**Cystobactamid-resistant versus parental Escherichia coli clinical isolate 3: whole-cell proteome**

A cystobactamid-resistant derivative of an Escherichia coli clinical isolate and its susceptible parent were grown to early stationary phase and their whole-cell proteomes compared by label-free DIA mass spectrometry. Cystobactamids are natural-product antibiotics that act on DNA gyrase and topoisomerase IV.

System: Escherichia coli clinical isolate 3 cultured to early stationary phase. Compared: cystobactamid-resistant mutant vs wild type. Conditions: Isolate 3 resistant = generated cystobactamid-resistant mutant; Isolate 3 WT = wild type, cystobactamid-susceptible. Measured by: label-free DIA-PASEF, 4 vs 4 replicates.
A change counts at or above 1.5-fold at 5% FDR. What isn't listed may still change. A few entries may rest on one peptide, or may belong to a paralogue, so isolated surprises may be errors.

Of 2134 proteins compared, 6 were higher and 3 lower in “Isolate 3 resistant” than in “Isolate 3 WT”.

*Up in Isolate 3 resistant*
gene	fold_change	replicates_agreeing
qseB	270x	4/4
qseC	210x	4/4
ygiW	3.4x	4/4
eptC	2.3x	4/4

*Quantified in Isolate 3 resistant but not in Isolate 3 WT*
gene	replicates_detected
fimC	4/4
ygiV	4/4

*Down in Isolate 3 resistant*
gene_name	fold_change	replicates_agreeing
fliC	7.3x	4/4
flgM	1.7x	4/4
ais	1.6x	4/4

The two-component system QseB and QseC increases by more than two hundredfold, together with the neighbouring gene product YgiW and the phosphoethanolamine transferase EptC. The fimbrial chaperone FimC and the putative regulator YgiV are detected only in the mutant, whereas flagellin and the flagellar regulator FlgM decrease.